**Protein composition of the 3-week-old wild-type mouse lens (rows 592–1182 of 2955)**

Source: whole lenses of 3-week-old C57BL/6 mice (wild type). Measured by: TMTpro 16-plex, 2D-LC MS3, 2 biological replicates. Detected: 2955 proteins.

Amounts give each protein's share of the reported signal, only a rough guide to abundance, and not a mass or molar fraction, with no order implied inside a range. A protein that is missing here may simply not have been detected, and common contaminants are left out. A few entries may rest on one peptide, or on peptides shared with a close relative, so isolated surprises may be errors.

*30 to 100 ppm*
Aco1
Actr10
Add1
Adi1
Adk
Adprh
Adsl
Aimp2
Ak1
Akr1e2
Anxa5
Ap1g1
Apip
Arf1
Arf4
Atp13a1
Atp5mg
Atp5pb
Atp5pd
Atp5po
Bag5
Blvra
Btf3
Cad
Camk2d
Cat
Cav1
Ccdc25
Cdv3
Celf1
Cfl2
Cltb
Cmpk1
Cnbp
Copg1
Coro1b
Cox4i1
Crk
Cryzl1
Cs
Csde1
Ctsd
Cul1
Cul4a
Cul5
Cxadr
Cyb5r3
Ddah2
Ddx39b
Ddx5
Dhx9
Dis3l2
Dnaja1
Dnajb1
Dnajb2
Dnajc7
Dnase2b
Dnpep
Dock5
Dpp3
Eci1
Efhd2
Ehd1
Eif1
Eif2a
Eif3f
Eif4g3
Elob
Eloc
Elp1
Epha2
Ephx2
Etfa
Etfb
Farsa
Fbl
Fh
Fhl1
G3bp1
G3bp2
Gamt
Gclm
Get3
Gfpt1
Gipc1
Gja3
Gls
Gmfb
Gnb1
Got1
Gps1
Gpx1
Gpx4
Grb2
Grhpr
Gstm2
Gyg1
H2ac20
H2bc21
Hadh
Hadha
Hbs1l
Hdgf
Hdhd2
Hdlbp
Hmgb1
Hnrnpa1
Hnrnpa3
Hprt1
Hspa4l
Hsph1
Idi1
Igbp1
Ilf2
Ilk
Immt
Ipo4
Ipo8
Ipo9
Iqgap1
Itgb1
Ivns1abp
Kpna4
Lasp1
Lgals3
Lrrc59
Macroh2a1
Map1b
Me1
Mettl26
Mgarp
Mif
Mpst
Mtor
Myl6
Naxd
Ndufb5
Ndufc2
Ndufs7
Nedd8
Nek7
Nisch
Nit2
Nop56
Npm1
Nrdc
Nudt16l1
Nudt2
Nutf2
Nxn
Pafah1b1
Pcbd1
Pcbp2
Pdap1
Pdcd5
Pdlim5
Pepd
Pfn2
Phb1
Phpt1
Pin1
Pitrm1
Pnp
Ppm1f
Ppp1r7
Ppp2ca
Ppp2r2a
Prkaca
Prmt1
Prmt5
Prpf8
Psip1
Psmb4
Psmd4
Psmd5
Psmd9
Ptpa
Ptpn11
Ptpra
Ptpru
Q91V76 – Ester hydrolase C11orf54 homolog
Qdpr
Rab11a
Rab1a
Rab7a
Rbm24
Rexo2
Rida
Rpl22
Rpl34
Rpl36
Rpn2
Rps21
Rps26
Rps27l
Rps29
Rragc
Rrbp1
Rtn4
RTRAF
Ruvbl1
Ruvbl2
S100a4
Sag
Sar1b
Scp2
Sec23a
Septin7
Sf3b3
Sfpq
Sfrp1
Sh3glb1
Sh3glb2
Shc1
Skp1
Smco3
Sms
Snrnp200
Spart
Spr
Srp72
Stmn1
Stub1
Tars1
Tecr
Tkfc
Tmod1
Top2b
Tpd52
Tpm1
Tpm3-rs7
Trappc3
Tsnax
Ttn
Twf1
Txnl1
Uba3
Uba6
Ube2m
Ube2v1
Uchl3
Ufc1
Uggt1
Upf1
Uqcrc1
Uqcrc2
Uso1
Usp10
Usp14
Usp4
Vapa
Vbp1
Vdac3
Vps29
Vps35
Wars1
Wipi2
Xpnpep1
Ykt6

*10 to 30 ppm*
Aak1
Abcf1
Ablim1
Acaca
Acat1
Acat2
Acp1
Acyp2
Adam10
Afdn
Agl
Ak2
Akr7a2
Akt1
Aldh2
Aldh3a1
Ank3
Ap1m1
Ap2a2
Ap3d1
Api5
Arf6
Arl2
Arl6
Arpc3
Arpc5
Asrgl1
Atox1
Atp1b1
Atp1b3
Atp5f1c
Atp5mc2
Atp6v1c1
Atp6v1h
Bag6
Bcl2l13
Bin1
Bola2
Btf3l4
Ca2
Calu
Capns1
Caprin1
Capza2
Cavin1
Cdc37
Chmp2a
Cisd1
Clic1
Clta
Clu
Cnrip1
Col18a1
Cope
Copg2
Cops8
Crkl
Csnk2a2
Csnk2b
Cstb
Ctps1
Cul2
Cyc1
Cycs
Cyfip2
Dctn3
Dctn4
Ddah1
Ddost
Ddx17
Ddx6
Dhx15
Dhx29
Dip2b
Dnm2
Dpp8
Dpysl3
Drg2
Dsp
Dtd2
Dusp3
Dync1i1
Dync1i2
Dync1li2
Edf1
Eftud2
Eif2b1
Eif2b2
Eif4a3
Eif4h
Elavl1
Emc8
Ensa
Ergic1
Erlin2
Fermt2
Fis1
Fkbp1a
Fkbp2
Fkbp9
Flot1
Fn1
Fn3k
Fubp1
Galk1
Gatd3
Gfus
Glg1
Glud1
Gnb2
Gnl1
Gpm6b
Gsk3b
Gsr
Gsta4
Gstm6
Gsto1
Gtpbp1
Gys1
H1-0
H1-2
H1-4
H2az1
H2bc14
H3c1
H3c2
Hadhb
Hagh
Hebp2
Hlcs
Hm13
Hmga1
Hmga2
Hmgb2
Hmgb3
Hnrnpa0
Hnrnpab
Hnrnpul2
Hsd17b10
Hsdl2
Hspbp1
Huwe1
Idh3a
Igf2bp1
Igf2bp2
Igfbp7
Ilf3
Impa1
Ist1
Itga6
Kif5c
Kpna3
Lama1
Lancl1
Larp1
Lctl
Ldhb
Lima1
Lrpprc
Lrrc47
Lsamp
Lypla1
Lypla2
Lztfl1
Maged1
Maged2
Magoh
Man2c1
Map2k1
Map2k2
Map2k3
Matr3
Metap2
Mlec
Mob1b
Mthfd1
Mthfd1l
Mtmr9
Mtpn
Mydgf
Napg
Ndufa11
Ndufa4
Ndufa9
Ndufs1
Ndufs2
Necap2
Niban2
Nipsnap2
Nomo1
Nop58
Nploc4
Nt5dc2
Nudt21
Nup93
Oat
Ogdh
Ostf1
Palm
Pals2
Pcyox1
Pdhb
Pelo
Pfdn2
Pfdn6
Pgm3
Phb2
Pip5kl1
Pitpnb
Pla2g7
Pls3
Pmpca
Por
Ppcs
Ppip5k2
Ppl
Ppme1
Ppp1ca
Ppp1cb
Ppp5c
Ppp6c
Prdx4
Prelid1
Prkaa2
Prkag1
Prkcd
Prkcsh
Prpf19
Psmb6
Psme2
Ptbp1
Pura
Purb
Pycr2
Pycr3
QNG1
Rab18
Rab5a
Rab5c
Rab6a
Rai14
Rangap1
Rap1b
Rap1gds1
Rbbp4
Rbp1
Rheb
Rho
Rpl22l1
Rpl35
Rplp1
Rps28
Rsu1
Rufy3
S100a11
Scfd1
Scrn2
Sdha
Sec13
Sec23ip
Septin9
Serpinb6
Sesn1
Set
Setd3
Sf3b1
Sf3b2
Shmt2
Sin3b
Slc25a11
Smc1a
Snrpd2
Snrpg
Snu13
Snx18
Sod2
Srm
Srp54
Srsf1
Ssb
Stambpl1
Stat5b
Stk39
Sub1
Sucla2
Suclg1
Sugt1
Sumo2
Supt5h
Surf4
Tagln2
Tfg
Tmed10
Tmed7
Tmem40
Tmx3
Tnfaip8
Tnpo1
Tnpo2
Tnrc6b
Tom1
Tpm2
Tpm4
Trappc4
Trappc6b
Trex1
Tsg101
Tst
Ttll12
Tufm
Txndc12
Txndc17
Txndc5
Txnl4a
Txnrd1
Uba2
Uba5
Ube2z
Ubfd1
Ubl4a
Ubxn1
Uchl5
Ufd1
Ufsp2
Umps
Uqcrq
Vps25
Wbp2
Wdr77
Wnk1
Ywhab
Zbtb8os